Title: cec-3 (Chromo domain-containing protein cec-3), Caenorhabditis elegans

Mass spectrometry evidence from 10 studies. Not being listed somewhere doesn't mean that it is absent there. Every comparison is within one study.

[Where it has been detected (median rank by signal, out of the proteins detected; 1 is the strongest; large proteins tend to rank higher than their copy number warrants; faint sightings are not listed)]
gonad	#1600 of 2700 (1 study)
whole organism	#2700 of 5100 (3 studies, 2700 to 3100)
young adult	#2900 of 5400 (1 study)
L4 larva	#3100 of 6000 (1 study)
whole animal	#3200 of 6000 (1 study)
whole body	#3500 of 5200 (4 studies, 3200 to 4000)